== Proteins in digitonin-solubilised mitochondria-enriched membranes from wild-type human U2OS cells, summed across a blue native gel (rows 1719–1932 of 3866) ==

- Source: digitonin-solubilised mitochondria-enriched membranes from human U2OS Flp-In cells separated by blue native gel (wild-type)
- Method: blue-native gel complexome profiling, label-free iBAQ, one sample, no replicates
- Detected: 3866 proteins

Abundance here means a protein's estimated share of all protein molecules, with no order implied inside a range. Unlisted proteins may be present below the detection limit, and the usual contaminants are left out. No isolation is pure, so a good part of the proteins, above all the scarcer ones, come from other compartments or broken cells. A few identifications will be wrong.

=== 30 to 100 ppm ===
- ACOT7, Cytosolic acyl coenzyme A thioester hydrolase	known location: cytoplasm and cytosol
- AGTRAP, Type-1 angiotensin II receptor-associated protein	known location: endoplasmic reticulum and Golgi
- AP2A1, AP-2 complex subunit alpha-1	known location: cell membrane and membrane
- ARCN1, Coatomer subunit delta	known location: cytoplasm and Golgi
- ATP6V1C1, V-type proton ATPase subunit C 1	known location: cytoplasmic vesicle and secretory vesicle
- BAG2, BAG family molecular chaperone regulator 2
- BAIAP2, BAR/IMD domain-containing adapter protein 2	known location: cytoplasm and membrane
- BID, BH3-interacting domain death agonist	known location: cytoplasm and mitochondrion
- BLVRA, Biliverdin reductase A	known location: cytoplasm and cytosol
- BPIFA1, BPI fold-containing family A member 1	known location: secreted
- C6orf120, UPF0669 protein C6orf120	known location: secreted
- CALM2, Calmodulin
- CHLSN, Protein cholesin	known location: secreted
- CLINT1, Clathrin interactor 1	known location: cytoplasm and perinuclear region
- CNBP, CCHC-type zinc finger nucleic acid binding protein	known location: nucleus and cytoplasm
- COPB1, Coatomer subunit beta	known location: cytoplasm and Golgi
- COPS3, COP9 signalosome complex subunit 3	known location: cytoplasm and nucleus
- CSNK2B, Casein kinase II subunit beta	known location: nucleus
- DAG1, Dystroglycan 1	known location: secreted and extracellular space
- DBNL, Drebrin-like protein	known location: cytoplasm and cytoskeleton
- DDX17, Probable ATP-dependent RNA helicase DDX17	known location: nucleus and nucleolus
- DDX21, Nucleolar RNA helicase 2	known location: nucleus and nucleolus
- DNAJA2, DnaJ homolog subfamily A member 2	known location: membrane
- DOLPP1, Dolichyldiphosphatase 1	known location: endoplasmic reticulum
- EIF4B, Eukaryotic translation initiation factor 4B
- ENOPH1, Enolase-phosphatase E1	known location: cytoplasm and nucleus
- ENY2, Transcription and mRNA export factor ENY2	known location: nucleus and nucleoplasm
- ERAP1, Endoplasmic reticulum aminopeptidase 1	known location: endoplasmic reticulum
- FAM3C, Protein FAM3C	known location: secreted and cytoplasmic vesicle
- FARSA, Phenylalanine--tRNA ligase alpha subunit	known location: cytoplasm
- FDX2, Ferredoxin-2, mitochondrial	known location: mitochondrion
- FOLR1, Folate receptor alpha	known location: cell membrane and apical cell membrane
- GBA1, Lysosomal acid glucosylceramidase	known location: lysosome
- GGCT, Gamma-glutamylcyclotransferase
- GLIPR2, Golgi-associated plant pathogenesis-related protein 1	known location: Golgi
- GOLM2, Protein GOLM2	known location: membrane
- GRB2, Growth factor receptor-bound protein 2	known location: nucleus and cytoplasm
- GUF1, Translation factor GUF1, mitochondrial	known location: mitochondrion
- GUSB, Beta-glucuronidase	known location: lysosome
- HINT3, Adenosine 5'-monophosphoramidase HINT3	known location: cytoplasm and nucleus
- HMOX1, Heme oxygenase 1	known location: endoplasmic reticulum
- HRAS, GTPase HRas	known location: cell membrane and Golgi
- IPO9, Importin-9	known location: cytoplasm and nucleus
- ITGA5, Integrin alpha-5	known location: cell membrane and cell junction
- LACTB2, Endoribonuclease LACTB2	known location: mitochondrion
- LAMTOR2, Ragulator complex protein LAMTOR2	known location: late endosome membrane and lysosome
- LMNB1, Lamin-B1	known location: nucleus
- LTA4H, Leukotriene A-4 hydrolase	known location: cytoplasm
- MAGED2, Melanoma-associated antigen D2
- MINPP1, Multiple inositol polyphosphate phosphatase 1	known location: endoplasmic reticulum and secreted
- MTCH1, Mitochondrial carrier homolog 1	known location: mitochondrion
- MTFR1L, Mitochondrial fission regulator 1-like	known location: mitochondrion
- MYOF, Myoferlin	known location: cell membrane and nucleus
- NOLC1, Nucleolar and coiled-body phosphoprotein 1	known location: nucleus and nucleolus
- NPC1, NPC intracellular cholesterol transporter 1	known location: late endosome membrane and lysosome
- NT5C3A, Cytosolic 5'-nucleotidase 3A	known location: cytoplasm and endoplasmic reticulum
- NTMT1, N-terminal Xaa-Pro-Lys N-methyltransferase 1	known location: nucleus
- NUDT5, ADP-sugar pyrophosphatase	known location: nucleus
- OGDHL, 2-oxoglutarate dehydrogenase-like, mitochondrial	known location: mitochondrion
- PCMT1, Protein-L-isoaspartate(D-aspartate) O-methyltransferase	known location: cytoplasm and cytosol
- PDCL3, Phosducin-like protein 3	known location: cytoplasm and perinuclear region
- PEX3, Peroxisomal biogenesis factor 3	known location: peroxisome
- PFAS, Phosphoribosylformylglycinamidine synthase	known location: cytoplasm
- PLCD1, 1-phosphatidylinositol 4,5-bisphosphate phosphodiesterase delta-1
- PLGRKT, Plasminogen receptor (KT)	known location: cell membrane
- PLOD3, Multifunctional procollagen lysine hydroxylase and glycosyltransferase LH3	known location: rough endoplasmic reticulum and endoplasmic reticulum
- PLS3, Plastin-3	known location: cytoplasm
- PRORP, Mitochondrial ribonuclease P catalytic subunit	known location: mitochondrion
- PXMP2, Peroxisomal membrane protein 2	known location: peroxisome
- RNPEP, Aminopeptidase B	known location: secreted
- RPA1, Replication protein A 70 kDa DNA-binding subunit	known location: nucleus and pml body
- SCO2, Protein SCO2 homolog, mitochondrial	known location: mitochondrion
- SDF2L1, Stromal cell-derived factor 2-like protein 1	known location: endoplasmic reticulum
- SEC23IP, SEC23-interacting protein	known location: cytoplasmic vesicle and copii-coated vesicle membrane
- SF3B1, Splicing factor 3B subunit 1	known location: nucleus
- SLC25A17, Peroxisomal membrane protein PMP34	known location: cytoplasm and peroxisome
- SLC25A29, Mitochondrial basic amino acids transporter	known location: mitochondrion
- SMPDL3B, Acid sphingomyelinase-like phosphodiesterase 3b	known location: secreted and cell membrane
- SMS, Spermine synthase
- SNX2, Sorting nexin-2	known location: early endosome membrane and cell projection
- SPC24, Kinetochore protein Spc24	known location: nucleus and chromosome
- SRXN1, Sulfiredoxin-1	known location: cytoplasm
- TAP1, Antigen peptide transporter 1	known location: endoplasmic reticulum
- TARS2, Threonine--tRNA ligase, mitochondrial	known location: mitochondrion
- TBCB, Tubulin-folding cofactor B	known location: cytoplasm and cytoskeleton
- TFB2M, Dimethyladenosine transferase 2, mitochondrial	known location: mitochondrion
- TM9SF1, Transmembrane 9 superfamily member 1	known location: lysosome and cytoplasmic vesicle
- TMEM126B, Complex I assembly factor TMEM126B, mitochondrial	known location: mitochondrion
- TOMM34, Mitochondrial import receptor subunit TOM34	known location: cytoplasm and mitochondrion
- TPR, Nucleoprotein TPR	known location: nucleus and nuclear pore complex
- TRA2B, Transformer-2 protein homolog beta	known location: nucleus
- TRMT5, tRNA (guanine(37)-N(1))-methyltransferase	known location: mitochondrion and nucleus
- TTC9C, Tetratricopeptide repeat protein 9C
- UBA3, NEDD8-activating enzyme E1 catalytic subunit
- UBE2C, Ubiquitin-conjugating enzyme E2 C
- UBE2H, Ubiquitin-conjugating enzyme E2 H
- UBQLN2, Ubiquilin-2	known location: cytoplasm and nucleus
- UCHL3, Ubiquitin carboxyl-terminal hydrolase isozyme L3	known location: cytoplasm

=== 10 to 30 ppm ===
- ACAD8, Isobutyryl-CoA dehydrogenase, mitochondrial	known location: mitochondrion
- ACSF3, Malonate--CoA ligase ACSF3, mitochondrial	known location: mitochondrion
- ADISSP, Adipose-secreted signaling protein	known location: secreted
- ADK, Adenosine kinase	known location: nucleus and cytoplasm
- AIP, AH receptor-interacting protein	known location: cytoplasm
- ARHGAP1, Rho GTPase-activating protein 1	known location: cytoplasm
- ASF1A, Histone chaperone ASF1A	known location: nucleus and chromosome
- ATP6V0A1, V-type proton ATPase 116 kDa subunit a 1	known location: cytoplasmic vesicle and clathrin-coated vesicle membrane
- ATP6V1D, V-type proton ATPase subunit D	known location: membrane and cytoplasmic vesicle
- BANF1, Barrier-to-autointegration factor	known location: nucleus and chromosome
- CARM1, Histone-arginine methyltransferase CARM1	known location: nucleus and cytoplasm
- CBX1, Chromobox protein homolog 1	known location: nucleus
- CCDC134, Coiled-coil domain-containing protein 134	known location: endoplasmic reticulum and secreted
- CCNY, Cyclin-Y	known location: cell membrane and nucleus
- CHRAC1, Chromatin accessibility complex protein 1	known location: nucleus
- CKB, Creatine kinase B-type	known location: cytoplasm and cytosol
- CLCN7, H(+)/Cl(-) exchange transporter 7	known location: lysosome
- CMTM6, CKLF-like MARVEL transmembrane domain-containing protein 6	known location: cell membrane and early endosome membrane
- CPSF6, Cleavage and polyadenylation specificity factor subunit 6	known location: nucleus and nucleoplasm
- CSDE1, Cold shock domain-containing protein E1	known location: cytoplasm and stress granule
- CSRP2, Cysteine and glycine-rich protein 2	known location: nucleus
- CTTN, Src substrate cortactin	known location: cytoplasm and cytoskeleton
- DDX39A, ATP-dependent RNA helicase DDX39A	known location: nucleus and cytoplasm
- DENR, Density-regulated protein	known location: cytoplasm
- DERL2, Derlin-2	known location: endoplasmic reticulum
- DGLUCY, D-glutamate cyclase, mitochondrial	known location: mitochondrion
- DRG1, Developmentally-regulated GTP-binding protein 1	known location: nucleus and cytoplasm
- DSG2, Desmoglein-2	known location: cell membrane and cell junction
- DYNLRB1/DYNLRB2, Dynein light chain roadblock-type 1	known location: cytoplasm and cytoskeleton
- EEA1, Early endosome antigen 1	known location: cytoplasm and early endosome membrane
- EIF1B, Eukaryotic translation initiation factor 1b
- EIF2B1, Translation initiation factor eIF2B subunit alpha	known location: cytoplasm and cytosol
- EIF5, Eukaryotic translation initiation factor 5	known location: cytoplasm
- ELOVL5, Very long chain fatty acid elongase 5	known location: endoplasmic reticulum and cell projection
- EMC10, ER membrane protein complex subunit 10	known location: endoplasmic reticulum and secreted
- ENAH, Protein enabled homolog	known location: cytoplasm and cytoskeleton
- EXOG, Nuclease EXOG, mitochondrial	known location: mitochondrion
- FAS, Tumor necrosis factor receptor superfamily member 6	known location: cell membrane and membrane raft
- FLOT1, Flotillin-1	known location: cell membrane and endosome
- GFM2, Ribosome-releasing factor 2, mitochondrial	known location: mitochondrion
- GNPAT, Dihydroxyacetone phosphate acyltransferase	known location: peroxisome
- GOLGA7, Golgin subfamily A member 7	known location: Golgi
- GOLPH3, Golgi phosphoprotein 3	known location: Golgi and mitochondrion
- GPX1, Glutathione peroxidase 1	known location: cytoplasm and mitochondrion
- HEXB, Beta-hexosaminidase subunit beta	known location: lysosome and cytoplasmic vesicle
- HPRT1, Hypoxanthine-guanine phosphoribosyltransferase	known location: cytoplasm
- HSCB, Iron-sulfur cluster co-chaperone protein HscB	known location: cytoplasm and mitochondrion
- ITGB4, Integrin beta-4	known location: cell membrane and cell junction
- JPT2, Jupiter microtubule associated homolog 2	known location: cytoplasm and nucleus
- KPNA6/KPNA5, Importin subunit alpha-7
- LAMA5, Laminin subunit alpha-5	known location: secreted and extracellular space
- LAMTOR3, Ragulator complex protein LAMTOR3	known location: late endosome membrane
- MACF1, Microtubule-actin cross-linking factor 1, isoforms 1/2/3/4/5	known location: cytoplasm and cytoskeleton
- MAT2B, Methionine adenosyltransferase 2 subunit beta
- MIA3, Transport and Golgi organization protein 1 homolog	known location: endoplasmic reticulum
- MICU2, Calcium uptake protein 2, mitochondrial	known location: mitochondrion
- MRC2, C-type mannose receptor 2	known location: membrane
- MSMO1, Methylsterol monooxygenase 1	known location: endoplasmic reticulum
- MXRA7, Matrix-remodeling-associated protein 7	known location: membrane
- NAGA, Alpha-N-acetylgalactosaminidase	known location: lysosome
- NSFL1C, NSFL1 cofactor p47	known location: nucleus and Golgi
- NUF2, Kinetochore protein Nuf2	known location: nucleus and chromosome
- OSTF1, Osteoclast-stimulating factor 1	known location: cytoplasm
- OXSR1, Serine/threonine-protein kinase OSR1	known location: cytoplasm
- P3H3, Prolyl 3-hydroxylase 3	known location: endoplasmic reticulum
- PAFAH1B1, Platelet-activating factor acetylhydrolase IB subunit beta	known location: cytoplasm and cytoskeleton
- PET117, Protein PET117 homolog, mitochondrial	known location: mitochondrion
- PFDN5, Prefoldin subunit 5	known location: nucleus and cytoplasm
- PFKP, ATP-dependent 6-phosphofructokinase, platelet type	known location: cytoplasm
- POLE3, DNA polymerase epsilon subunit 3	known location: nucleus
- POLR2H, DNA-directed RNA polymerases I, II, and III subunit RPABC3	known location: nucleus and nucleolus
- PPIH, Peptidyl-prolyl cis-trans isomerase H	known location: nucleus and cytoplasm
- PPP1CB, Serine/threonine-protein phosphatase PP1-beta catalytic subunit	known location: cytoplasm and nucleus
- PPP1CC, Serine/threonine-protein phosphatase PP1-gamma catalytic subunit	known location: cytoplasm and nucleus
- PPP1R7, Protein phosphatase 1 regulatory subunit 7	known location: nucleus
- PPP2R2A, Serine/threonine-protein phosphatase 2A 55 kDa regulatory subunit B alpha isoform
- PTPRF, Receptor-type tyrosine-protein phosphatase F	known location: membrane
- PYGB, Glycogen phosphorylase, brain form
- QRSL1, Glutamyl-tRNA(Gln) amidotransferase subunit A, mitochondrial	known location: mitochondrion
- QSOX2, Sulfhydryl oxidase 2	known location: membrane and secreted
- RAB27A, Ras-related protein Rab-27A	known location: membrane and melanosome
- RBM25, RNA-binding protein 25	known location: nucleus and cytoplasm
- RCE1, CAAX prenyl protease 2	known location: endoplasmic reticulum
- RHOB, Rho-related GTP-binding protein RhoB	known location: late endosome membrane and cell membrane
- RHOF, Rho-related GTP-binding protein RhoF	known location: cell membrane and cytoplasm
- RMND1, Required for meiotic nuclear division protein 1 homolog	known location: mitochondrion
- ROCK1, Rho-associated protein kinase 1	known location: cytoplasm and cytoskeleton
- RPP30, Ribonuclease P protein subunit p30	known location: nucleus and nucleolus
- RSU1, Ras suppressor protein 1
- RUSF1, RUS family member 1	known location: membrane
- SBDS, Ribosome maturation protein SBDS	known location: cytoplasm and nucleus
- SDF4, 45 kDa calcium-binding protein	known location: Golgi and cytoplasm
- SF3B4, Splicing factor 3B subunit 4	known location: nucleus
- SLC7A1, High affinity cationic amino acid transporter 1	known location: cell membrane
- SMC4, Structural maintenance of chromosomes protein 4	known location: nucleus and cytoplasm
- SMDT1, Essential MCU regulator, mitochondrial	known location: mitochondrion
- SPG7, Mitochondrial inner membrane m-AAA protease component paraplegin	known location: mitochondrion
- SRC, Proto-oncogene tyrosine-protein kinase Src	known location: cell membrane and mitochondrion
- SRP68, Signal recognition particle subunit SRP68	known location: cytoplasm and nucleus
- STXBP3, Syntaxin-binding protein 3	known location: cytoplasm and cytosol
- SUPV3L1, ATP-dependent RNA helicase SUPV3L1, mitochondrial	known location: nucleus and mitochondrion
- SVIP, Small VCP/p97-interacting protein	known location: membrane and smooth endoplasmic reticulum membrane
- TBL2, Transducin beta-like protein 2
- TFB1M, Dimethyladenosine transferase 1, mitochondrial	known location: mitochondrion
- TIA1, Cytotoxic granule associated RNA binding protein TIA1	known location: nucleus and cytoplasm
- TMEM147, BOS complex subunit TMEM147	known location: endoplasmic reticulum and nucleus
- TMX3, Protein disulfide-isomerase TMX3	known location: endoplasmic reticulum
- TOR1A, Torsin-1A	known location: endoplasmic reticulum and nucleus
- TPP2, Tripeptidyl-peptidase 2	known location: cytoplasm and nucleus
- TSPAN14, Tetraspanin-14	known location: cell membrane
- TUBA1C, Tubulin alpha-1C chain	known location: cytoplasm and cytoskeleton
- UBLCP1, Ubiquitin-like domain-containing CTD phosphatase 1	known location: nucleus
- WARS2, Tryptophan--tRNA ligase, mitochondrial	known location: mitochondrion
- XRN2, 5'-3' exoribonuclease 2	known location: nucleus and nucleolus
- YIPF6, Protein YIPF6	known location: Golgi
- ZC3H15, Zinc finger CCCH domain-containing protein 15	known location: cytoplasm and nucleus